**Equus caballus FAM136A – family with sequence similarity 136, member A**

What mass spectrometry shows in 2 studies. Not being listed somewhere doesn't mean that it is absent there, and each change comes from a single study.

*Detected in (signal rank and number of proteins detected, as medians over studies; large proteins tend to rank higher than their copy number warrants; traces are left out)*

  left ventricle: rank 1800 of 3600 (2 studies, 1200 to 2400)
  right atrium: rank 2000 of 3900 (2 studies, 1500 to 2500)
  left atrium: rank 2000 of 3800 (2 studies, 1600 to 2400)
  right ventricle: rank 2600 of 4600 (1 study)